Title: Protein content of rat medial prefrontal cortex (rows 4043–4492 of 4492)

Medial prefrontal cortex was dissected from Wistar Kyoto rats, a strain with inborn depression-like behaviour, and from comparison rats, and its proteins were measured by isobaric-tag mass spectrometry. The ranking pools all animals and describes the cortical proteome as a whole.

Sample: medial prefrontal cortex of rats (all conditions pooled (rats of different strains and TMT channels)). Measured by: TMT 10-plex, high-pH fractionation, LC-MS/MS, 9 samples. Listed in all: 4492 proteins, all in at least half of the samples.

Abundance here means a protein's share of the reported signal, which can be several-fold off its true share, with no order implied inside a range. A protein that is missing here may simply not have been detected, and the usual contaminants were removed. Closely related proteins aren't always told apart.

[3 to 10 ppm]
  A0A0G2JUM8
  Aars2 Alanine--tRNA ligase, mitochondrial
  Aass Alpha-aminoadipic semialdehyde synthase, mitochondrial
  Abcc4 ATP-binding cassette subfamily C member 4
  Abhd10 Palmitoyl-protein thioesterase ABHD10, mitochondrial
  Acad10 Acyl-CoA dehydrogenase family, member 10
  Ada Adenosine deaminase
  Adcy1 Adenylate cyclase type 1
  Adpgk ADP-dependent glucokinase
  Agap1 Arf-GAP with GTPase, ANK repeat and PH domain-containing protein 1
  Agfg2 ArfGAP with FG repeats 2
  Agt Angiotensinogen
  Aida Axin interactor, dorsalization-associated protein
  Akap1 A-kinase anchor protein 1, mitochondrial
  Ankrd13d Ankyrin repeat domain 13D
  Anks1a Ankyrin repeat and sterile alpha motif domain containing 1A
  Anlnl1 Anillin
  Anxa1 Annexin A1
  Ap4e1 AP-4 complex subunit epsilon
  Aplp2 Amyloid beta precursor like protein 2
  Arhgap20 Rho GTPase-activating protein 20
  Arhgdib
  Arhgef28 Rho guanine nucleotide exchange factor 28
  Arid1a AT-rich interaction domain 1A
  Astn2 Astrotactin-2
  Atg5 Autophagy protein 5
  Atp11b Phospholipid-transporting ATPase
  Atrnl1 Attractin like 1
  B3gat3 Galactosylgalactosylxylosylprotein 3-beta-glucuronosyltransferase
  Bcl11a BCL11 transcription factor A
  Bod1l1 Biorientation of chromosomes in cell division 1-like 1
  Bola3 BolA-like protein 3
  Brd4 Bromodomain containing 4
  C1qb Complement C1q subcomponent subunit B
  Ca11 Carbonic anhydrase-related protein 11
  Cacna1c Voltage-dependent L-type calcium channel subunit alpha-1C
  Capg Macrophage-capping protein
  Capn7 Calpain-7
  Carmil1 Capping protein regulator and myosin 1 linker 1
  Cavin3 Caveolae-associated protein 3
  Cbarp CACN subunit beta associated regulatory protein
  Ccdc124 Coiled-coil domain containing 124
  Ccdc22 Coiled-coil domain-containing protein 22
  Ccdc9 Coiled-coil domain containing 9
  Ccm2 CCM2 scaffold protein
  Cd320 CD320 antigen
  Cd99 Cd99 protein
  Cd99l2 CD99 antigen-like protein 2
  Cdh8 Cadherin-8
  Champ1
  Chga Chromogranin-A
  Chrnb2 Neuronal acetylcholine receptor subunit beta-2
  Clcc1 Chloride channel CLIC-like protein 1
  Clcn6 Chloride channel protein
  Clic1 Chloride intracellular channel protein 1
  Clip3 CAP-GLY domain containing linker protein 3
  Cmc2 COX assembly mitochondrial protein
  Cnnm2 Metal transporter CNNM2
  Cnot10 CCR4-NOT transcription complex subunit 10
  Cnot7
  Cnpy4 Canopy 4 homolog (Zebrafish)
  Cnr1 Cannabinoid receptor 1
  Cntfr Ciliary neurotrophic factor receptor subunit alpha
  Coa4
  Cobll1 Cordon-bleu WH2 repeat protein-like 1
  Cog3 Conserved oligomeric Golgi complex subunit 3
  Cog5 Conserved oligomeric Golgi complex subunit 5
  Cog6 Conserved oligomeric Golgi complex subunit 6
  Cog7 Conserved oligomeric Golgi complex subunit 7
  Col4a2 Collagen type IV alpha 2 chain
  Commd3 COMM domain-containing protein 3
  Commd9 COMM domain containing 9
  Comtd1 Catechol-O-methyltransferase domain containing 1
  Cope Coatomer subunit epsilon
  Coq7 NADPH-dependent 3-demethoxyubiquinone 3-hydroxylase, mitochondrial
  Cpeb4 Cytoplasmic polyadenylation element binding protein 4
  Cryab Alpha-crystallin B chain
  Cstf1 Cleavage stimulation factor subunit 1
  Ctif Cap binding complex dependent translation initiation factor
  Ctnnbip1 Beta-catenin-interacting protein 1
  Ctnnbl1 Beta-catenin-like protein 1
  Ctps1 CTP synthase
  Ctps2 CTP synthase 2
  Ctss Cathepsin S
  Cttnbp2nl CTTNBP2 N-terminal like
  Cyp51a1 Lanosterol 14-alpha demethylase
  Dact3 Dishevelled-binding antagonist of beta-catenin 3
  Dcakd Dephospho-CoA kinase domain-containing protein
  Depdc5 GATOR1 complex protein DEPDC5
  Dhodh Dihydroorotate dehydrogenase (quinone), mitochondrial
  Dip2a Disco-interacting protein 2 homolog A
  Dnajb12 DnaJ (Hsp40) homolog, subfamily B, member 12
  Dnajc16 DnaJ homolog subfamily C member 16
  Dock1
  Dohh Deoxyhypusine hydroxylase
  Dstyk Dual serine/threonine and tyrosine protein kinase
  Dync2h1 Cytoplasmic dynein 2 heavy chain 1
  Dzank1 Double zinc ribbon and ankyrin repeat-containing protein 1
  Ehd2 EH domain-containing protein 2
  Eif5b Eukaryotic translation initiation factor 5B
  Eipr1 EARP and GARP complex-interacting protein 1
  Elapor1 Endosome-lysosome associated apoptosis and autophagy regulator 1
  Elp4 Elongator complex protein 4
  Emc4 ER membrane protein complex subunit 4
  Enpp4 bis(5'-adenosyl)-triphosphatase
  ENSRNOG00000068908 Ig-like domain-containing protein
  Entpd6 Ectonucleoside triphosphate diphosphohydrolase 6
  Epb41 Protein 4.1
  Erbb4 Receptor tyrosine-protein kinase erbB-4
  Evi5 Ecotropic viral integration site 5
  Exosc7 Ribosomal RNA-processing protein 42
  F1LXY6
  Faim2 Protein lifeguard 2
  Fez1 Fasciculation and elongation protein zeta-1
  Fhip1b FHF complex subunit HOOK-interacting protein 1B
  Fto Alpha-ketoglutarate-dependent dioxygenase FTO
  Fuca1 Tissue alpha-L-fucosidase
  Fut8 Alpha-(1,6)-fucosyltransferase
  Gab2 GRB2-associated-binding protein 2
  Gabrb1 Gamma-aminobutyric acid receptor subunit beta-1
  Gdpd5 Glycerophosphodiester phosphodiesterase domain containing 5
  Ggact Gamma-glutamylaminecyclotransferase
  Gla Alpha-galactosidase
  Golga4 Golgin subfamily A member 4
  Golga5 Golgin subfamily A member 5
  Gpr37l1 G-protein coupled receptor 37-like 1
  Gprc5b G protein-coupled receptor, class C, group 5, member B
  Grhpr Glyoxylate reductase/hydroxypyruvate reductase
  Grid1 Glutamate receptor ionotropic, delta-1
  Grik3 Glutamate receptor ionotropic, kainate 3
  Grik5 Glutamate receptor ionotropic, kainate 5
  Grk3 G protein-coupled receptor kinase 3
  H1-1 Histone H1.1
  Hap1 Huntingtin-associated protein 1
  Hcn2 Potassium/sodium hyperpolarization-activated cyclic nucleotide-gated channel 2
  Hexim1 Protein HEXIM1
  Hps5 Serum amyloid A protein
  Htatsf1 17S U2 SnRNP complex component HTATSF1
  Htr2a 5-hydroxytryptamine receptor 2A
  Irag1 Inositol 1,4,5-triphosphate receptor associated 1
  Itgam Integrin subunit alpha D
  Jmy Junction mediating and regulatory protein, p53 cofactor
  Kcna4 Potassium voltage-gated channel subfamily A member 4
  Kcna6 Potassium voltage-gated channel subfamily A member 6
  Kcnb2 Potassium voltage-gated channel subfamily B member 2
  Kcnc2 Voltage-gated potassium channel KCNC2
  Kcnh1/Kcnh5 Voltage-gated delayed rectifier potassium channel KCNH1
  Kcnt1 Potassium channel subfamily T member 1
  Kctd21 Potassium channel tetramerization domain containing 21
  Lin7b Protein lin-7 homolog B
  Lnpep Leucyl-cystinyl aminopeptidase
  LOC100909715
  Lpin2 phosphatidate phosphatase
  Lrp8 LDL receptor related protein 8
  Lrrc8b Leucine rich repeat containing 8 VRAC subunit B
  Lrrc8d Volume-regulated anion channel subunit LRRC8D
  Lrrtm3 Leucine-rich repeat transmembrane neuronal protein 3
  Lsm8
  Lyn Tyrosine-protein kinase Lyn
  Lynx1 Ly-6/neurotoxin-like protein 1
  Magee1 Melanoma-associated antigen E1
  Map3k20 Mitogen-activated protein kinase kinase kinase 20
  Matn4 Matrilin 4
  Mdk Midkine
  Mgst3 Microsomal glutathione S-transferase 3
  Mia2 MIA SH3 domain ER export factor 2
  Mib2 E3 ubiquitin-protein ligase MIB2
  Minpp1 Multiple inositol polyphosphate phosphatase 1
  Mkrn2 E3 ubiquitin-protein ligase makorin-2
  Mras Ras-related protein M-Ras
  Mrpl1 Mitochondrial ribosomal protein L1
  Mrpl19 Large ribosomal subunit protein bL19m
  Mrpl39 Large ribosomal subunit protein mL39
  Mrpl47
  Mrpl58 Mitochondrial ribosomal protein L58
  Mrpl9 Large ribosomal subunit protein bL9m
  Mrps23 Small ribosomal subunit protein mS23
  Mrps25 Small ribosomal subunit protein mS25
  Mt1 Metallothionein-1
  Mtr Methionine synthase
  Mvb12b Multivesicular body subunit 12B
  Mvp Major vault protein
  Mybbp1a Myb-binding protein 1A
  Myh4 Myosin-4
  Nab1 NGFI-A-binding protein 1
  Nck1 NCK adaptor protein 1
  Ndor1 NADPH-dependent diflavin oxidoreductase 1
  Ndufaf2 NADH:ubiquinone oxidoreductase complex assembly factor 2
  Ndufaf3 NADH dehydrogenase [ubiquinone] 1 alpha subcomplex assembly factor 3
  Nelfb Negative elongation factor complex member B
  Neto2 Neuropilin and tolloid-like protein 2
  Neurl4 Neuralized-like protein 4
  Npc2 NPC intracellular cholesterol transporter 2
  Nsmf NMDA receptor synaptonuclear signaling and neuronal migration factor
  Ntng1 Netrin-G1
  Nudt19 Acyl-coenzyme A diphosphatase NUDT19
  Nudt21 Cleavage and polyadenylation specificity factor subunit 5
  Nup133 Nuclear pore complex protein Nup133
  Nup35 Nucleoporin NUP35
  Nup54 Nuclear pore complex protein Nup54
  Nup88 Nuclear pore complex protein Nup88
  Nyap1 Neuronal tyrosine-phosphorylated phosphoinositide-3-kinase adaptor 1
  Ophn1 Oligophrenin-1
  Osbpl3 Oxysterol-binding protein
  P2rx7 P2X purinoceptor 7
  P4htm Transmembrane prolyl 4-hydroxylase
  Pacs2 Phosphofurin acidic cluster sorting protein 2
  Pafah1b3 Platelet-activating factor acetylhydrolase IB subunit alpha1
  Pam16 Presequence translocase associated motor 16
  Parvb Parvin, beta
  Pcp4l1 Pcp4l1 protein
  Pde8b Phosphodiesterase
  Pdlim7 PDZ and LIM domain protein 7
  Pelo Protein pelota homolog
  Pfdn4 Prefoldin subunit 4
  Pgrmc2 Membrane-associated progesterone receptor component 2
  Pi4k2a Phosphatidylinositol 4-kinase type 2-alpha
  Pigt Phosphatidylinositol glycan anchor biosynthesis, class T
  Pla2g6 85/88 kDa calcium-independent phospholipase A2
  Plcxd3 Phosphatidylinositol-specific phospholipase C, X domain containing 3
  Plppr2 Phospholipid phosphatase-related protein type 2
  Pnisr PNN interacting serine and arginine rich protein
  Ppm1g Protein phosphatase 1G
  Ppp1r13b Protein phosphatase 1, regulatory subunit 13B
  Prpf40a Pre-mRNA-processing factor 40 homolog A
  Ptprn Receptor-type tyrosine-protein phosphatase-like N
  Ptrh2
  Pum2 Pumilio RNA-binding family member 2
  Q4G008 Uncharacterized protein KIAA0930 homolog
  Qrsl1 Glutamyl-tRNA(Gln) amidotransferase subunit A, mitochondrial
  Rab2b
  Rab34 Ras-related protein Rab-34
  Rad23a UV excision repair protein RAD23
  Rbbp9 Serine hydrolase RBBP9
  Rbm17 Splicing factor 45
  Rbm26 RNA binding motif protein 26
  Rbm3 RNA-binding protein 3
  Rdh11 NADP-retinol dehydrogenase
  Reln Reelin
  Retreg2 Reticulophagy regulator 2
  Rgs10 Regulator of G-protein signaling 10
  Rims3 Regulating synaptic membrane exocytosis protein 3
  Ripor2/Ftl1 Rho family-interacting cell polarization regulator 2
  Rnf170
  Rps17 Small ribosomal subunit protein eS17
  Rps6kb1 Ribosomal protein S6 kinase beta-1
  Sardh Sarcosine dehydrogenase, mitochondrial
  Scube2 Signal peptide, CUB and EGF-like domain-containing protein 2
  Sdf2l1 Stromal cell-derived factor 2-like 1
  Sec24b SEC24 homolog B, COPII coat complex component
  Secisbp2l SECIS binding protein 2-like
  Sema4a Semaphorin-4A
  Sf1 Splicing factor 1
  Sf3a2 Splicing factor 3A subunit 2
  Sgsm3 Small G protein signaling modulator 3
  Slc12a9 Solute carrier family 12 member 9
  Slc4a1 Band 3 anion transport protein
  Slc7a1 High affinity cationic amino acid transporter 1
  Slit1 Slit homolog 1 protein
  Snw1 SNW domain-containing protein 1
  Snx19 Sorting nexin 19
  Sorcs1 Sortilin-related VPS10 domain containing receptor 1
  Sparc SPARC
  Spock1 Sparc/osteonectin, cwcv and kazal like domains proteoglycan 1
  Ssu72 RNA polymerase II subunit A C-terminal domain phosphatase SSU72
  Stat3 Signal transducer and activator of transcription 3
  Stn1 CST complex subunit STN1
  Swi5 DNA repair protein SWI5 homolog
  Tacc2 Transforming acidic coiled-coil containing protein 2 variant 3
  Taco1 Translational activator of cytochrome c oxidase 1
  Tbc1d23 TBC1 domain family member 23
  Tdrd7 Tudor domain-containing protein 7
  Tdrkh Tudor and KH domain containing
  Tfip11 Tuftelin-interacting protein 11
  Thumpd1 THUMP domain containing 1
  Timm21 Mitochondrial import inner membrane translocase subunit Tim21
  Tinagl1 Tubulointerstitial nephritis antigen-like
  Tm7sf2
  Tmem132d Transmembrane protein 132D
  Tmem192 Transmembrane protein 192
  Tnfrsf21 Tumor necrosis factor receptor superfamily member 21
  Tpmt Thiopurine S-methyltransferase
  Trim36 Tripartite motif-containing 36
  Trip4 Activating signal cointegrator 1
  Trpc6 Transient receptor potential Ca2+ channel 6A
  Ttc3 E3 ubiquitin-protein ligase TTC3
  Ttyh2 Protein tweety homolog
  Tubgcp3 Tubulin gamma complex component 3
  Tusc2 Tumor suppressor 2, mitochondrial calcium regulator
  Tyro3 Tyrosine-protein kinase receptor TYRO3
  Ublcp1 Ubiquitin-like domain-containing CTD phosphatase 1
  Ubqln4 Ubiquilin-4
  Ubr2 E3 ubiquitin-protein ligase
  Ufsp2 Ufm1-specific protease 2
  Umps
  Urod Uroporphyrinogen decarboxylase
  Usp24 Ubiquitin carboxyl-terminal hydrolase
  Usp39 Ubiquitin carboxyl-terminal hydrolase 39
  Uvrag UV radiation resistance associated
  Vps37a
  Vtn Vitronectin
  Vwf von Willebrand factor
  Wdr17 WD repeat domain 17
  Wdr33 WD repeat domain 33
  Wrnip1 ATPase WRNIP1
  Ybx3 Y-box-binding protein 3
  Zc3h4 Zinc finger CCCH-type containing 4
  Zfp638 Zinc finger protein 638
  Zfyve27 Protrudin
  Znfx1 NFX1-type zinc finger-containing protein 1

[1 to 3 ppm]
  Abca1 ATP binding cassette subfamily A member 1
  Acox3 Peroxisomal acyl-coenzyme A oxidase 3
  Adam17 Disintegrin and metalloproteinase domain-containing protein 17
  Adar Double-stranded RNA-specific adenosine deaminase
  Adcy8 Adenylate cyclase type 8
  Afm Afamin
  Akap17a A-kinase anchoring protein 17A
  Akr1c9 3-alpha-hydroxysteroid dehydrogenase
  Akt1 RAC-alpha serine/threonine-protein kinase
  Als2 Alsin
  Anapc4 Anaphase-promoting complex subunit 4
  Angel2 Angel homolog 2
  Ankib1 RBR-type E3 ubiquitin transferase
  Ap1s2 AP complex subunit sigma
  Ascc3 Activating signal cointegrator 1 complex subunit 3
  Atg2a Autophagy related 2A
  Avl9 AVL9 cell migration associated
  C5h1orf50 Similar to human chromosome 1 open reading frame 50
  Cacng2 Voltage-dependent calcium channel gamma-2 subunit
  Cadps
  Ccdc92 Coiled-coil domain containing 92
  Celf5 CUGBP, Elav-like family member 5
  Chchd2
  Cibar1 CBY1 interacting BAR domain containing 1
  Clstn3 Calsyntenin-3
  Cnnm3 Metal transporter
  Cnot11 CCR4-NOT transcription complex subunit 11
  Commd1 COMM domain-containing protein 1
  Commd10 COMM domain containing 10
  Commd4 COMM domain containing 4
  Csnk1g3/Csnk1g2 Casein kinase I isoform gamma-3
  Dcaf6 DDB1- and CUL4-associated factor 6
  Ddn Dendrin
  Dpf2 Double PHD fingers 2
  Eif4e2 Cholinergic receptor nicotinic gamma subunit
  Eif4enif1 Eukaryotic translation initiation factor 4E nuclear import factor 1
  Emc10 ER membrane protein complex subunit 10
  Eogt EGF domain-specific O-linked N-acetylglucosamine transferase
  Ephb6 Ephrin type-B receptor 6
  Fahd1 Oxaloacetate tautomerase FAHD1, mitochondrial
  Fam98c Family with sequence similarity 98, member C
  Fbxo21 F-box protein 21
  Frmd5 FERM domain containing 5
  Get4 Sad1 and UNC84 domain containing 1
  Gnal Guanine nucleotide-binding protein G(olf) subunit alpha
  Gnpda2 Glucosamine-6-phosphate deaminase 2
  Gprasp2 G protein-coupled receptor associated sorting protein 2
  Hdhd5 Haloacid dehalogenase like hydrolase domain containing 5
  Hectd3 E3 ubiquitin-protein ligase HECTD3
  Hivep2 Human immunodeficiency virus type I enhancer-binding protein 2 homolog
  Htra1 Serine protease HTRA1
  Kcnab1 Voltage-gated potassium channel subunit beta-1
  Kcnj3 G protein-activated inward rectifier potassium channel 1
  Kcnq2 Potassium voltage-gated channel subfamily KQT member 2
  Kifc3 Kinesin-like protein
  Lama1 Basement membrane-specific heparan sulfate proteoglycan core protein
  Lamtor5 Ragulator complex protein LAMTOR5
  LOC361985 Protein C1orf43 homolog
  Lpcat1 Lysophosphatidylcholine acyltransferase 1
  Lrrc14 Leucine-rich repeat-containing protein 14
  Lrrc4c Leucine rich repeat containing 4C
  Mcu Calcium uniporter protein
  Mdp1 Magnesium-dependent phosphatase 1
  Mfap1a Microfibrillar-associated protein 1A
  Mrpl49 Large ribosomal subunit protein mL49
  Mrps9
  Mrrf Ribosome-recycling factor, mitochondrial
  Mtss1 MTSS I-BAR domain containing 1
  Mtss2 MTSS I-BAR domain containing 2
  Myo1e Unconventional myosin-Ie
  Nacad NAC alpha domain containing
  Naga Alpha-N-acetylgalactosaminidase
  Ncoa1 Nuclear receptor coactivator
  Nexn Nexilin
  Nt5m 5',3'-nucleotidase, mitochondrial
  Nup155 Nuclear pore complex protein Nup155
  Osbpl11 Oxysterol-binding protein
  Pcm1 Pericentriolar material 1
  Pcnp PEST proteolytic signal-containing nuclear protein
  Pml PML nuclear body scaffold
  Prdx4 Peroxiredoxin-4
  Prex2 Phosphatidylinositol 3,4,5-trisphosphate-dependent Rac exchanger 2 protein
  Prpf3 Pre-mRNA processing factor 3
  Prrc2b Proline-rich coiled-coil 2B
  Ptpn12 Tyrosine-protein phosphatase non-receptor type 12
  Pygl Glycogen phosphorylase, liver form
  Rab3ip Rab-3A-interacting protein
  Rbm15 RNA-binding protein 15
  Rbm45 RNA-binding protein 45
  RGD1559909
  Rgma Repulsive guidance molecule BMP co-receptor a
  Rmnd5a
  Rnf40 E3 ubiquitin-protein ligase BRE1B
  Rufy2 RUN and FYVE domain containing 2
  Scrib Protein scribble homolog
  Sec24a SEC24 homolog A, COPII coat complex component
  Slc1a1 Excitatory amino acid transporter 3
  Slc20a1 Sodium-dependent phosphate transporter 1
  Snap47 Synaptosomal-associated protein 47
  Snx17 Sorting nexin-17
  Spryd7 SPRY domain-containing protein 7
  Sptlc1 Serine palmitoyltransferase 1
  Srp9 Signal recognition particle 9 kDa protein
  Ss18l1 Calcium-responsive transcription coactivator
  Ssh2 protein-serine/threonine phosphatase
  Ssrp1 FACT complex subunit SSRP1
  St8sia3 ST8 alpha-N-acetyl-neuraminide alpha-2,8-sialyltransferase 3
  Stim2 Stromal interaction molecule 2
  Stk16 Serine/threonine-protein kinase 16
  Tgfb1i1 Transforming growth factor beta-1-induced transcript 1 protein
  Tmem121b Transmembrane protein 121B
  Trip12 E3 ubiquitin-protein ligase TRIP12
  Trmt112 Multifunctional methyltransferase subunit TRM112-like protein
  Ube2b Ubiquitin-conjugating enzyme E2 B
  Ube2ql1
  Vip VIP peptides
  Vps36 Vacuolar protein-sorting-associated protein 36
  Vps37c VPS37C subunit of ESCRT-I
  Vwa8 von Willebrand factor A domain-containing protein 8
  Wdr20 WD repeat-containing protein 20
  Wdr6 tRNA (34-2'-O)-methyltransferase regulator WDR6
  Wdr81 WD repeat-containing protein 81
  Xpo4 Exportin-4
  Xrn2 5'-3' exoribonuclease
  Yme1l1 ATP-dependent zinc metalloprotease YME1L1

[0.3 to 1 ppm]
  Dgkg Diacylglycerol kinase gamma
  Engase mannosyl-glycoprotein endo-beta-N-acetylglucosaminidase
  Heatr5b HEAT repeat-containing protein 5B
  Irs2 Insulin receptor substrate 2
  Larp6 La ribonucleoprotein 6, translational regulator
  Maip1 m-AAA protease-interacting protein 1, mitochondrial
  Nup160 Nucleoporin 160
  Olfm2 Noelin-2
  Pdzd4 PDZ domain containing 4
  Rprd2 Regulation of nuclear pre-mRNA domain containing 2
  Smarce1 SWI/SNF-related matrix-associated actin-dependent regulator of chromatin subfamily E member 1
  Tmed5 Transmembrane emp24 domain-containing protein 5
  Xirp2 Xin actin-binding repeat-containing protein 2
  Zfp598 RING-type E3 ubiquitin transferase

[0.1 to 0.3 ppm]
  Cbr3 Carbonyl reductase [NADPH] 3